Fecal metabolites after four weeks of high-dose (10%) carbon tetrachloride in mice, positive mode

This comparison sets mice given 10% carbon tetrachloride in olive oil by intraperitoneal injection, three times a week for four weeks, against vehicle-injected controls. CCl4 is a hepatotoxin whose liver metabolism produces free radicals that cause necrosis, inflammation and, with repeated exposure, fibrosis. Feces collected 24 h after the last injection were analysed by targeted positive-mode LC-MS.

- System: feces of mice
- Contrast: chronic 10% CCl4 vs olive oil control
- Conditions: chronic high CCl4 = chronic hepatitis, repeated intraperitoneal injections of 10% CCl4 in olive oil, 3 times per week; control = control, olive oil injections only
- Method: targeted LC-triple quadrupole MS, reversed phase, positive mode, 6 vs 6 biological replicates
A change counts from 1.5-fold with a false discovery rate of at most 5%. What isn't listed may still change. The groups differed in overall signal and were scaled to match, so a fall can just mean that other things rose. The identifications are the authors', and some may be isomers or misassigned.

Of 67 compounds tested, none was higher and 1 lower in “chronic high CCl4” than in “control”.

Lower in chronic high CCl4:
metabolite	fold_change	same_direction_in
Hydroxyphenylpyruvic acid	15-fold	6/6

4-Hydroxyphenylpyruvic acid, which lies on the tyrosine catabolic pathway, was lower in the CCl4-treated mice. In stool, compounds of this kind may come from gut bacteria as well as the host.